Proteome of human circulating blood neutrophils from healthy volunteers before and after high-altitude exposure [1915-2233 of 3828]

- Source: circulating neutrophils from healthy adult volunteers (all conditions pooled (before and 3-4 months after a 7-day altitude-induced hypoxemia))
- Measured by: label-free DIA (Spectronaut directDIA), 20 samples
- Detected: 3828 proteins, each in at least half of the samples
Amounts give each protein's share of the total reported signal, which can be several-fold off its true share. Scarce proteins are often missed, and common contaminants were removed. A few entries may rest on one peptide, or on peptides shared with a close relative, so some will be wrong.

1915. NFAM1 NFAT activation molecule 1 — 11 ppm
1916. GOLGA7 Golgin subfamily A member 7 — 11 ppm
1917. PITHD1 PITH domain-containing protein 1 — 11 ppm
1918. ZNF282 Zinc finger protein 282 — 11 ppm
1919. KIAA0513 Uncharacterized protein KIAA0513 — 11 ppm
1920. PFAS Phosphoribosylformylglycinamidine synthase — 11 ppm
1921. UQCRB Cytochrome b-c1 complex subunit 7 — 11 ppm
1922. COLGALT1 Procollagen galactosyltransferase 1 — 11 ppm
1923. ITCH E3 ubiquitin-protein ligase Itchy homolog — 11 ppm
1924. AK3 GTP:AMP phosphotransferase AK3, mitochondrial — 11 ppm
1925. NDUFS3 NADH dehydrogenase [ubiquinone] iron-sulfur protein 3, mitochondrial — 11 ppm
1926. SSR1 Translocon-associated protein subunit alpha — 11 ppm
1927. PTTG1IP Pituitary tumor-transforming gene 1 protein-interacting protein — 11 ppm
1928. PDPK1 3-phosphoinositide-dependent protein kinase 1 — 11 ppm
1929. IPO7 Importin-7 — 11 ppm
1930. GLRX3 Glutaredoxin-3 — 11 ppm
1931. TSC22D4 TSC22 domain family protein 4 — 11 ppm
1932. ZNF207 BUB3-interacting and GLEBS motif-containing protein ZNF207 — 10 ppm
1933. FEZF1 Fez family zinc finger protein 1 — 10 ppm
1934. ARSB Arylsulfatase B — 10 ppm
1935. GPCPD1 Glycerophosphocholine phosphodiesterase GPCPD1 — 10 ppm
1936. CHID1 Chitinase domain-containing protein 1 — 10 ppm
1937. EIF1AY Eukaryotic translation initiation factor 1A, Y-chromosomal — 10 ppm
1938. CDIPT CDP-diacylglycerol--inositol 3-phosphatidyltransferase — 10 ppm
1939. SAE1 SUMO-activating enzyme subunit 1 — 10 ppm
1940. SNAPIN SNARE-associated protein Snapin — 10 ppm
1941. FMC1/LUC7L2 Protein FMC1 homolog — 10 ppm
1942. EDF1 Endothelial differentiation-related factor 1 — 10 ppm
1943. CHMP3 Charged multivesicular body protein 3 — 10 ppm
1944. NOMO3/NOMO2 BOS complex subunit NOMO3 — 10 ppm
1945. RAPGEF6 Rap guanine nucleotide exchange factor 6 — 10 ppm
1946. DENND10 DENN domain-containing protein 10 — 10 ppm
1947. PAFAH1B3 Platelet-activating factor acetylhydrolase IB subunit alpha1 — 10 ppm
1948. DHRS1 Dehydrogenase/reductase SDR family member 1 — 10 ppm
1949. MTDH Protein LYRIC — 10 ppm
1950. UBXN1 UBX domain-containing protein 1 — 10 ppm
1951. USP24 Ubiquitin carboxyl-terminal hydrolase 24 — 10 ppm
1952. LPCAT1 Lysophosphatidylcholine acyltransferase 1 — 10 ppm
1953. NUCB2 Nucleobindin-2 — 10 ppm
1954. SEC61A1 Protein transport protein Sec61 subunit alpha isoform 1 — 10 ppm
1955. IPO9 Importin-9 — 10 ppm
1956. MRI1 Methylthioribose-1-phosphate isomerase — 10 ppm
1957. CPSF7 Cleavage and polyadenylation specificity factor subunit 7 — 10 ppm
1958. UQCR10 Cytochrome b-c1 complex subunit 9 — 10 ppm
1959. BNIP2 BCL2/adenovirus E1B 19 kDa protein-interacting protein 2 — 10 ppm
1960. TMEM109 Voltage-gated monoatomic cation channel TMEM109 — 10 ppm
1961. HSP90AB4P Putative heat shock protein HSP 90-beta 4 — 10 ppm
1962. WASH3P/WASH2P Putative WAS protein family homolog 3 — 9.9 ppm
1963. PGRMC2 Membrane-associated progesterone receptor component 2 — 9.9 ppm
1964. VAMP3 Vesicle-associated membrane protein 3 — 9.9 ppm
1965. MGST3 Glutathione S-transferase 3, mitochondrial — 9.9 ppm
1966. SRPRA Signal recognition particle receptor subunit alpha — 9.9 ppm
1967. CLEC4D C-type lectin domain family 4 member D — 9.9 ppm
1968. NEDD4 E3 ubiquitin-protein ligase NEDD4 — 9.8 ppm
1969. SMARCD2 SWI/SNF-related matrix-associated actin-dependent regulator of chromatin subfamily D member 2 — 9.8 ppm
1970. INPP1 Inositol polyphosphate 1-phosphatase — 9.8 ppm
1971. GMPS GMP synthase [glutamine-hydrolyzing] — 9.8 ppm
1972. EXOC8 Exocyst complex component 8 — 9.8 ppm
1973. RPS26 Small ribosomal subunit protein eS26 — 9.8 ppm
1974. NDRG1 Protein NDRG1 — 9.8 ppm
1975. HDDC2 5'-deoxynucleotidase HDDC2 — 9.7 ppm
1976. CYB5R4 Cytochrome b5 reductase 4 — 9.7 ppm
1977. ATP1B3 Sodium/potassium-transporting ATPase subunit beta-3 — 9.7 ppm
1978. SUPT16H FACT complex subunit SPT16 — 9.7 ppm
1979. SKIC8 Superkiller complex protein 8 — 9.6 ppm
1980. MYD88 Myeloid differentiation primary response protein MyD88 — 9.6 ppm
1981. CHD4 Chromodomain-helicase-DNA-binding protein 4 — 9.5 ppm
1982. MESD LRP chaperone MESD — 9.5 ppm
1983. EXOC4 Exocyst complex component 4 — 9.5 ppm
1984. NRAS GTPase NRas — 9.5 ppm
1985. WDR5 WD repeat-containing protein 5 — 9.5 ppm
1986. SNRNP40 U5 small nuclear ribonucleoprotein 40 kDa protein — 9.5 ppm
1987. TMBIM1 Protein lifeguard 3 — 9.5 ppm
1988. PCYOX1L Prenylcysteine oxidase 1-like — 9.5 ppm
1989. ANXA10 Annexin A10 — 9.4 ppm
1990. MAST3 Microtubule-associated serine/threonine-protein kinase 3 — 9.4 ppm
1991. TIA1 Cytotoxic granule associated RNA binding protein TIA1 — 9.4 ppm
1992. CDK5RAP3 CDK5 regulatory subunit-associated protein 3 — 9.4 ppm
1993. N4BP1 NEDD4-binding protein 1 — 9.4 ppm
1994. OPA1 Dynamin-like GTPase OPA1, mitochondrial — 9.4 ppm
1995. PXK PX domain-containing protein kinase-like protein — 9.4 ppm
1996. EMD Emerin — 9.4 ppm
1997. VPS41 Vacuolar protein sorting-associated protein 41 homolog — 9.4 ppm
1998. MICU2 Calcium uptake protein 2, mitochondrial — 9.4 ppm
1999. RPL19 Large ribosomal subunit protein eL19 — 9.3 ppm
2000. SLC44A1 Choline transporter-like protein 1 — 9.3 ppm
2001. SCRN2 Secernin-2 — 9.3 ppm
2002. CIB1 Calcium and integrin-binding protein 1 — 9.3 ppm
2003. ARPP19 cAMP-regulated phosphoprotein 19 — 9.3 ppm
2004. ANTXR2 Anthrax toxin receptor 2 — 9.3 ppm
2005. RPRD1B Regulation of nuclear pre-mRNA domain-containing protein 1B — 9.3 ppm
2006. PURA Transcriptional activator protein Pur-alpha — 9.3 ppm
2007. SRP68 Signal recognition particle subunit SRP68 — 9.2 ppm
2008. BRD4 Bromodomain-containing protein 4 — 9.2 ppm
2009. HACD4 Very-long-chain (3R)-3-hydroxyacyl-CoA dehydratase 4 — 9.2 ppm
2010. USP4 Ubiquitin carboxyl-terminal hydrolase 4 — 9.2 ppm
2011. GAR1 H/ACA ribonucleoprotein complex subunit 1 — 9.2 ppm
2012. GNPAT Dihydroxyacetone phosphate acyltransferase — 9.2 ppm
2013. ECI1 Enoyl-CoA delta isomerase 1, mitochondrial — 9.1 ppm
2014. JAK1 Tyrosine-protein kinase JAK1 — 9.1 ppm
2015. RIC8A Chaperone Ric-8A — 9.1 ppm
2016. GBA1 Lysosomal acid glucosylceramidase — 9.1 ppm
2017. RECQL ATP-dependent DNA helicase Q1 — 9.1 ppm
2018. PSEN1 Presenilin-1 — 9.1 ppm
2019. NLRP13 NACHT, LRR and PYD domains-containing protein 13 — 9.1 ppm
2020. GRIPAP1 GRIP1-associated protein 1 — 9 ppm
2021. GPR84 G-protein coupled receptor 84 — 9 ppm
2022. ATP5MK ATP synthase F(0) complex subunit k, mitochondrial — 9 ppm
2023. PDS5A Sister chromatid cohesion protein PDS5 homolog A — 9 ppm
2024. UBASH3B Ubiquitin-associated and SH3 domain-containing protein B — 9 ppm
2025. OXR1 Oxidation resistance protein 1 — 9 ppm
2026. KLC4 Kinesin light chain 4 — 9 ppm
2027. CHMP6 Charged multivesicular body protein 6 — 9 ppm
2028. RMDN1 Regulator of microtubule dynamics protein 1 — 9 ppm
2029. TRAPPC5 Trafficking protein particle complex subunit 5 — 9 ppm
2030. HPCAL1 Hippocalcin-like protein 1 — 9 ppm
2031. DAGLB Diacylglycerol lipase-beta — 8.9 ppm
2032. EIF2B1 Translation initiation factor eIF2B subunit alpha — 8.9 ppm
2033. GALM Galactose mutarotase — 8.9 ppm
2034. TFCP2 Alpha-globin transcription factor CP2 — 8.9 ppm
2035. UCHL5 Ubiquitin carboxyl-terminal hydrolase isozyme L5 — 8.9 ppm
2036. ATE1 Arginyl-tRNA--protein transferase 1 — 8.9 ppm
2037. CRYBG1 Beta/gamma crystallin domain-containing protein 1 — 8.8 ppm
2038. SIN3A Paired amphipathic helix protein Sin3a — 8.8 ppm
2039. ATOX1 Copper transport protein ATOX1 — 8.8 ppm
2040. NUDC Nuclear migration protein nudC — 8.8 ppm
2041. LAMTOR4 Ragulator complex protein LAMTOR4 — 8.8 ppm
2042. CLIP1 CAP-Gly domain-containing linker protein 1 — 8.8 ppm
2043. EIF4B Eukaryotic translation initiation factor 4B — 8.8 ppm
2044. PRPF6 Pre-mRNA-processing factor 6 — 8.7 ppm
2045. ATP8B4 Probable phospholipid-transporting ATPase IM — 8.7 ppm
2046. SELL L-selectin — 8.7 ppm
2047. PFDN6 Prefoldin subunit 6 — 8.7 ppm
2048. COPS5 COP9 signalosome complex subunit 5 — 8.7 ppm
2049. DDX42 ATP-dependent RNA helicase DDX42 — 8.6 ppm
2050. P2RY13 P2Y purinoceptor 13 — 8.6 ppm
2051. CD48 CD48 antigen — 8.6 ppm
2052. RAD23A UV excision repair protein RAD23 homolog A — 8.6 ppm
2053. WDR37 WD repeat-containing protein 37 — 8.6 ppm
2054. CYBRD1 Plasma membrane ascorbate-dependent reductase CYBRD1 — 8.6 ppm
2055. BORCS5 BLOC-1-related complex subunit 5 — 8.6 ppm
2056. SSH3 Protein phosphatase Slingshot homolog 3 — 8.5 ppm
2057. SYNJ1 Synaptojanin-1 — 8.5 ppm
2058. EXOC6 Exocyst complex component 6 — 8.5 ppm
2059. SRP54 Signal recognition particle subunit SRP54 — 8.5 ppm
2060. TUBA1A Tubulin alpha-1A chain — 8.5 ppm
2061. FADD FAS-associated death domain protein — 8.5 ppm
2062. ISG20 Interferon-stimulated gene 20 kDa protein — 8.5 ppm
2063. EXOC7 Exocyst complex component 7 — 8.5 ppm
2064. SART3 Spliceosome associated factor 3, U4/U6 recycling protein — 8.4 ppm
2065. SRRM2 Serine/arginine repetitive matrix protein 2 — 8.4 ppm
2066. SRSF9 Serine/arginine-rich splicing factor 9 — 8.4 ppm
2067. COPS3 COP9 signalosome complex subunit 3 — 8.4 ppm
2068. ZRANB2 Zinc finger Ran-binding domain-containing protein 2 — 8.4 ppm
2069. RAB9A Ras-related protein Rab-9A — 8.4 ppm
2070. REL Proto-oncogene c-Rel — 8.4 ppm
2071. ADRM1 Proteasomal ubiquitin receptor ADRM1 — 8.4 ppm
2072. ZZEF1 Zinc finger ZZ-type and EF-hand domain-containing protein 1 — 8.4 ppm
2073. USP39 Ubiquitin carboxyl-terminal hydrolase 39 — 8.4 ppm
2074. TMED4 Transmembrane emp24 domain-containing protein 4 — 8.3 ppm
2075. EEF1E1 Eukaryotic translation elongation factor 1 epsilon-1 — 8.3 ppm
2076. TBC1D9B TBC1 domain family member 9B — 8.3 ppm
2077. SEC23IP SEC23-interacting protein — 8.3 ppm
2078. SH2D3C SH2 domain-containing protein 3C — 8.3 ppm
2079. QKI KH domain-containing RNA-binding protein QKI — 8.3 ppm
2080. ZFYVE16 Zinc finger FYVE domain-containing protein 16 — 8.3 ppm
2081. ADA Adenosine deaminase — 8.3 ppm
2082. ARID3A AT-rich interactive domain-containing protein 3A — 8.3 ppm
2083. G3BP1 Ras GTPase-activating protein-binding protein 1 — 8.3 ppm
2084. CHMP1A Charged multivesicular body protein 1a — 8.2 ppm
2085. MBOAT2 Membrane-bound glycerophospholipid O-acyltransferase 2 — 8.2 ppm
2086. NAPG Gamma-soluble NSF attachment protein — 8.2 ppm
2087. RPS15 Small ribosomal subunit protein uS19 — 8.2 ppm
2088. CRACR2A EF-hand calcium-binding domain-containing protein 4B — 8.2 ppm
2089. PLCL2 Inactive phospholipase C-like protein 2 — 8.2 ppm
2090. TBC1D1 TBC1 domain family member 1 — 8.2 ppm
2091. DYNLL1 Dynein light chain 1, cytoplasmic — 8.1 ppm
2092. SIRPB1 Signal-regulatory protein beta-1 — 8.1 ppm
2093. RPL36 Large ribosomal subunit protein eL36 — 8.1 ppm
2094. KIF1B Kinesin-like protein KIF1B — 8.1 ppm
2095. SLC17A5 Sialin — 8.1 ppm
2096. LSM3 U6 snRNA-associated Sm-like protein LSm3 — 8.1 ppm
2097. YIF1B Protein YIF1B — 8.1 ppm
2098. CA2 Carbonic anhydrase 2 — 8 ppm
2099. OAS2 2'-5'-oligoadenylate synthase 2 — 8 ppm
2100. AZGP1 Zinc-alpha-2-glycoprotein — 8 ppm
2101. PMM2 Phosphomannomutase 2 — 8 ppm
2102. MCTP2 Multiple C2 and transmembrane domain-containing protein 2 — 8 ppm
2103. ZMPSTE24 CAAX prenyl protease 1 homolog — 8 ppm
2104. NDUFA10 NADH dehydrogenase [ubiquinone] 1 alpha subcomplex subunit 10, mitochondrial — 7.9 ppm
2105. EMB Embigin — 7.9 ppm
2106. TBC1D2B TBC1 domain family member 2B — 7.9 ppm
2107. CSNK2B Casein kinase II subunit beta — 7.9 ppm
2108. GATD1 Glutamine amidotransferase-like class 1 domain-containing protein 1 — 7.9 ppm
2109. PRPF40A Pre-mRNA-processing factor 40 homolog A — 7.9 ppm
2110. PPP1R2 Protein phosphatase inhibitor 2 — 7.9 ppm
2111. KPNA6 Importin subunit alpha-7 — 7.9 ppm
2112. MAP2K4 Dual specificity mitogen-activated protein kinase kinase 4 — 7.9 ppm
2113. LAIR1 Leukocyte-associated immunoglobulin-like receptor 1 — 7.9 ppm
2114. STAM2 Signal transducing adapter molecule 2 — 7.9 ppm
2115. TPMT Thiopurine S-methyltransferase — 7.9 ppm
2116. RENBP N-acylglucosamine 2-epimerase — 7.9 ppm
2117. ANO6 Anoctamin-6 — 7.8 ppm
2118. NDUFA11 NADH dehydrogenase [ubiquinone] 1 alpha subcomplex subunit 11 — 7.8 ppm
2119. NDUFA13 NADH dehydrogenase [ubiquinone] 1 alpha subcomplex subunit 13 — 7.8 ppm
2120. DIABLO Diablo IAP-binding mitochondrial protein — 7.8 ppm
2121. RAP2C Ras-related protein Rap-2c — 7.8 ppm
2122. EXOC5 Exocyst complex component 5 — 7.8 ppm
2123. ACBD3 Golgi resident protein GCP60 — 7.8 ppm
2124. ACO1 Cytoplasmic aconitate hydratase — 7.8 ppm
2125. ALDH3A2 Aldehyde dehydrogenase family 3 member A2 — 7.8 ppm
2126. WNK1 Serine/threonine-protein kinase WNK1 — 7.7 ppm
2127. EEFSEC Selenocysteine-specific elongation factor — 7.7 ppm
2128. PDCD4 Programmed cell death protein 4 — 7.7 ppm
2129. TCERG1 Transcription elongation regulator 1 — 7.7 ppm
2130. PRPF4 U4/U6 small nuclear ribonucleoprotein Prp4 — 7.7 ppm
2131. SUPT5H Transcription elongation factor SPT5 — 7.6 ppm
2132. RRBP1 Ribosome-binding protein 1 — 7.6 ppm
2133. ARSA Arylsulfatase A — 7.6 ppm
2134. FGD4 FYVE, RhoGEF and PH domain-containing protein 4 — 7.6 ppm
2135. TBC1D15 TBC1 domain family member 15 — 7.6 ppm
2136. ADGRE2 Adhesion G protein-coupled receptor E2 — 7.6 ppm
2137. NDUFV1 NADH dehydrogenase [ubiquinone] flavoprotein 1, mitochondrial — 7.6 ppm
2138. CCAR1 Cell division cycle and apoptosis regulator protein 1 — 7.6 ppm
2139. AAK1 AP2-associated protein kinase 1 — 7.6 ppm
2140. DDRGK1 DDRGK domain-containing protein 1 — 7.6 ppm
2141. ATP13A1 Endoplasmic reticulum transmembrane helix translocase — 7.6 ppm
2142. TP53I3 Quinone oxidoreductase PIG3 — 7.6 ppm
2143. SRRM1 Serine/arginine repetitive matrix protein 1 — 7.5 ppm
2144. CDC5L Cell division cycle 5-like protein — 7.5 ppm
2145. CKAP5 Cytoskeleton-associated protein 5 — 7.5 ppm
2146. PPP1R21 Protein phosphatase 1 regulatory subunit 21 — 7.5 ppm
2147. ARL3 ADP-ribosylation factor-like protein 3 — 7.5 ppm
2148. SRSF10 Serine/arginine-rich splicing factor 10 — 7.5 ppm
2149. ELMOD2 ELMO domain-containing protein 2 — 7.4 ppm
2150. SPG21 Maspardin — 7.4 ppm
2151. CNBP CCHC-type zinc finger nucleic acid binding protein — 7.4 ppm
2152. ATP5IF1 ATPase inhibitor, mitochondrial — 7.4 ppm
2153. PPP1R14B Protein phosphatase 1 regulatory subunit 14B — 7.4 ppm
2154. CTDSP1 Carboxy-terminal domain RNA polymerase II polypeptide A small phosphatase 1 — 7.3 ppm
2155. SDF2L1 Stromal cell-derived factor 2-like protein 1 — 7.3 ppm
2156. BZW2 eIF5-mimic protein 1 — 7.3 ppm
2157. EPPK1 Epiplakin — 7.3 ppm
2158. ISG15 Ubiquitin-like protein ISG15 — 7.3 ppm
2159. PITPNM1 Membrane-associated phosphatidylinositol transfer protein 1 — 7.3 ppm
2160. TNNC2 Troponin C, skeletal muscle — 7.3 ppm
2161. PBDC1 Protein PBDC1 — 7.3 ppm
2162. CDKN2AIP CDKN2A-interacting protein — 7.3 ppm
2163. VPS37B Vacuolar protein sorting-associated protein 37B — 7.3 ppm
2164. ARL11 ADP-ribosylation factor-like protein 11 — 7.3 ppm
2165. MYCBP c-Myc-binding protein — 7.2 ppm
2166. RAB3GAP1 Rab3 GTPase-activating protein catalytic subunit — 7.2 ppm
2167. H3-4 Histone H3.1t — 7.2 ppm
2168. MAP3K2 Mitogen-activated protein kinase kinase kinase 2 — 7.2 ppm
2169. CMTM6 CKLF-like MARVEL transmembrane domain-containing protein 6 — 7.2 ppm
2170. SRPK2 SRSF protein kinase 2 — 7.2 ppm
2171. HSPA4L Heat shock 70 kDa protein 4L — 7.2 ppm
2172. TMEM167A Protein kish-A — 7.2 ppm
2173. NUP88 Nuclear pore complex protein Nup88 — 7.1 ppm
2174. TBL1XR1 F-box-like/WD repeat-containing protein TBL1XR1 — 7.1 ppm
2175. MTMR14 Phosphatidylinositol-3,5-bisphosphate 3-phosphatase MTMR14 — 7.1 ppm
2176. GORASP2 Golgi reassembly-stacking protein 2 — 7.1 ppm
2177. SAMSN1 SAM domain-containing protein SAMSN-1 — 7.1 ppm
2178. ERBIN Erbin — 7.1 ppm
2179. VPS4A Vacuolar protein sorting-associated protein 4A — 7.1 ppm
2180. PDK3 [Pyruvate dehydrogenase (acetyl-transferring)] kinase isozyme 3, mitochondrial — 7.1 ppm
2181. RNASEH2A Ribonuclease H2 subunit A — 7.1 ppm
2182. ALDH6A1 Methylmalonate-semialdehyde/malonate-semialdehyde dehydrogenase [acylating], mitochondrial — 7.1 ppm
2183. GUK1 Guanylate kinase — 7.1 ppm
2184. NUP98 Nuclear pore complex protein Nup98-Nup96 — 7.1 ppm
2185. VBP1 Prefoldin subunit 3 — 7.1 ppm
2186. TMC6 Transmembrane channel-like protein 6 — 7 ppm
2187. CCS Copper chaperone for superoxide dismutase — 7 ppm
2188. MT-ATP6 ATP synthase F(0) complex subunit a — 7 ppm
2189. IFT25 Intraflagellar transport protein 25 homolog — 7 ppm
2190. BLOC1S2 Biogenesis of lysosome-related organelles complex 1 subunit 2 — 7 ppm
2191. EXOC3 Exocyst complex component 3 — 7 ppm
2192. SEC16A Protein transport protein Sec16A — 7 ppm
2193. RMC1 Regulator of MON1-CCZ1 complex — 7 ppm
2194. PLD3 5'-3' exonuclease PLD3 — 6.9 ppm
2195. HIBCH 3-hydroxyisobutyryl-CoA hydrolase, mitochondrial — 6.9 ppm
2196. TRAPPC1 Trafficking protein particle complex subunit 1 — 6.9 ppm
2197. NUDT4B/NUDT4 Diphosphoinositol polyphosphate phosphohydrolase NUDT4B — 6.9 ppm
2198. TMEM120A Transmembrane protein 120A — 6.9 ppm
2199. C11orf68 UPF0696 protein C11orf68 — 6.9 ppm
2200. IKBKB Inhibitor of nuclear factor kappa-B kinase subunit beta — 6.8 ppm
2201. BCLAF1 Bcl-2-associated transcription factor 1 — 6.8 ppm
2202. COMMD4 COMM domain-containing protein 4 — 6.8 ppm
2203. STAM Signal transducing adapter molecule 1 — 6.8 ppm
2204. CGGBP1 CGG triplet repeat-binding protein 1 — 6.8 ppm
2205. PSMB5 Proteasome subunit beta type-5 — 6.8 ppm
2206. CBX5 Chromobox protein homolog 5 — 6.8 ppm
2207. HAS1 Hyaluronan synthase 1 — 6.8 ppm
2208. HNRNPDL Heterogeneous nuclear ribonucleoprotein D-like — 6.8 ppm
2209. PEPD Xaa-Pro dipeptidase — 6.8 ppm
2210. OSBPL9 Oxysterol-binding protein-related protein 9 — 6.8 ppm
2211. QNG1 Queuosine 5'-phosphate N-glycosylase/hydrolase — 6.7 ppm
2212. ITPR2 Inositol 1,4,5-trisphosphate-gated calcium channel ITPR2 — 6.7 ppm
2213. PPP5C Serine/threonine-protein phosphatase 5 — 6.7 ppm
2214. SLC12A6 Solute carrier family 12 member 6 — 6.7 ppm
2215. DENND1C DENN domain-containing protein 1C — 6.7 ppm
2216. SNRPGP15/SNRPG Putative small nuclear ribonucleoprotein G-like protein 15 — 6.7 ppm
2217. CIAO1 Probable cytosolic iron-sulfur protein assembly protein CIAO1 — 6.7 ppm
2218. DERL1 Derlin-1 — 6.6 ppm
2219. CD68 Macrosialin — 6.6 ppm
2220. PBXIP1 Pre-B-cell leukemia transcription factor-interacting protein 1 — 6.6 ppm
2221. COPS8 COP9 signalosome complex subunit 8 — 6.6 ppm
2222. CIAO2A Cytosolic iron-sulfur assembly component 2A — 6.5 ppm
2223. NCK1 SH2/SH3 adapter protein NCK1 — 6.5 ppm
2224. TUBAL3 Tubulin alpha chain-like 3 — 6.5 ppm
2225. ABCF1 ATP-binding cassette sub-family F member 1 — 6.5 ppm
2226. RPL21 Large ribosomal subunit protein eL21 — 6.5 ppm
2227. ETFDH Electron transfer flavoprotein-ubiquinone oxidoreductase, mitochondrial — 6.5 ppm
2228. CLEC5A C-type lectin domain family 5 member A — 6.5 ppm
2229. TYROBP TYRO protein tyrosine kinase-binding protein — 6.5 ppm
2230. SPCS1 Signal peptidase complex subunit 1 — 6.5 ppm
2231. ARHGAP18 Rho GTPase-activating protein 18 — 6.5 ppm
2232. PI4KA Phosphatidylinositol 4-kinase alpha — 6.5 ppm
2233. LRRFIP2 Leucine-rich repeat flightless-interacting protein 2 — 6.5 ppm